== cltcb Clathrin heavy chain in Danio rerio ==

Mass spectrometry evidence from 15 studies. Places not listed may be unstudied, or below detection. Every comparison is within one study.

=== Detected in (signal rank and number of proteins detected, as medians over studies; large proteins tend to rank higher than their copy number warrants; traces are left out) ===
- PAC2 cells: #130 of 6400 (1 study)
- sperm: #190 of 4700 (1 study)
- larva: #100 of 1300 (1 study)
- tectum and habenula: #88 of 720 (1 study)
- telencephalon: #100 of 700 (1 study)
- eye: #250 of 2700 (1 study)
- medulla oblongata: #150 of 580 (1 study)
- ventricle: #920 of 5000 (1 study)
- atrium: #1000 of 5300 (1 study)
- liver: #1300 of 5200 (1 study)
- testis: #630 of 1100 (1 study)
- larval trunk: #1500 of 5700 (1 study)
- embryo: #1400 of 3800 (3 studies, 670 to 1900)
- gastrointestinal tract: #1100 of 1700 (1 study)

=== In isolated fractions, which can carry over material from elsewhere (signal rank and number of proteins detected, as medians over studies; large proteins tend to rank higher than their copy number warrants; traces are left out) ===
- skeletal muscle, mitochondria: #240 of 1100 (1 study)

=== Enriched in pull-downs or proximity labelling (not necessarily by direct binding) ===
- half-decellularized vs native whole ventricles — ventricles of adult zebrafish hearts — 1.7-fold (n=3)